Homo sapiens Protocadherin gamma-B1 (PCDHGB1) [Q9Y5G3]

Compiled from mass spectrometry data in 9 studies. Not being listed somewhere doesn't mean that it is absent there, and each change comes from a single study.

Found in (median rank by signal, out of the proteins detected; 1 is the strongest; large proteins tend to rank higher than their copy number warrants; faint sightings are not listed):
- DKFZ-BT40 cells — rank 2800 of 5600 (1 study)
- DKFZ-BT66 cells — rank 3000 of 5700 (1 study)
- BT40 cells — rank 2700 of 4600 (1 study)

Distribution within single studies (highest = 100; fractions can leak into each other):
- HCC70 cells 100, MCF7 cells 81, BT-549 cells 78, HCC1937 cells 76, down to HCC1954 cells 42

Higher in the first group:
- FBL knockdown vs scrambled control, 96 h [cultured human cells]: 2.1-fold (n=3)
- day 4 vs day 0 of neuronal differentiation [H9 human embryonic stem cells differentiating into induced neurons by NGN2 induction]: 2.3-fold (n=2)
- day 6 vs day 0 of neuronal differentiation [H9 human embryonic stem cells differentiating into induced neurons by NGN2 induction]: 2.5-fold (n=2)
- day 8 vs day 0 of neuronal differentiation [H9 human embryonic stem cells differentiating into induced neurons by NGN2 induction]: 2.2-fold (n=2)
- day 10 vs day 0 of neuronal differentiation [H9 human embryonic stem cells differentiating into induced neurons by NGN2 induction]: 3.1-fold (n=2)
- day 12 vs day 0 of neuronal differentiation [H9 human embryonic stem cells differentiating into induced neurons by NGN2 induction]: 3.5-fold (n=2)
- chloroquine vs untreated [small extracellular vesicles from human triple-negative breast cancer cells]: 1.5-fold (n=3)
- chloroquine vs untreated, both in MAP1LC3B knockout [small extracellular vesicles from human triple-negative breast cancer cells]: 1.5-fold (n=2)

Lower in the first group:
- vaccinia virus infection (18 h) vs mock [human HFFF-TERT fibroblasts, cell-surface glycoprotein enrichment]: 2.4-fold (n=2)

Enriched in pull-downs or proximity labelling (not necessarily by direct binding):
- nanoparticle set B enrichment vs no nanoparticles [human cerebrospinal fluid peptides in the flow-through of mixed-mode anion exchange glycopeptide enrichment]: quantified only in Nanoparticle B (n=2)

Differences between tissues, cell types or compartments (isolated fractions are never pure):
- late vs early endosomes, infected without amphotericin B [Homo sapiens A549 cells]: 2-fold lower (n=3)